## Drosophila melanogaster DnaJ homolog subfamily C member 21 (BcDNA:GH03108)

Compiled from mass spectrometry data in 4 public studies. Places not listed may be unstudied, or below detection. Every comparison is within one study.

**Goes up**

• dissected guts of adult female Drosophila melanogaster | P. entomophila infection (16 h) vs uninfected | 2.2× (n=5)
• Drosophila S2R+ cells | Fl(2)d knockdown vs lacZ control knockdown | 1.5× (n=4)
• wing imaginal discs of third-instar larvae of Drosophila melanogaster | RpS3 heterozygous mutant vs wild type | 1.7× (n=3)

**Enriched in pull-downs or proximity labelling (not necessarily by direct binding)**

• oligo-dT polyA+ RNA pull-downs from Drosophila S2 cells | formaldehyde crosslinked vs non-crosslinked | quantified only in FA (n=3)